Zea mays BZ1 (Anthocyanidin 3-O-glucosyltransferase)

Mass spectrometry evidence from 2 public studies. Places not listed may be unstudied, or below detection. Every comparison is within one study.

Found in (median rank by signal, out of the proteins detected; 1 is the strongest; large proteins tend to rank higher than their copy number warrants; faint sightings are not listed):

- leaf | no. 350 of 1500 (1 study)

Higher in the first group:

- drought (10 days) vs well-watered, in inbred B73, in RuBisCO-depleted leaf extracts of maize inbred B73: 2.5x (n=3)

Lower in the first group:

- PEG osmotic stress vs control in tolerant line, in leaves of popcorn maize seedlings of the osmotic-tolerant inbred line 1824-2: quantified only in Tolerant control (n=3)
- PEG osmotic stress vs control in sensitive line, in leaves of popcorn maize seedlings of the osmotic-sensitive inbred line 1877-3: 9.1x (n=3)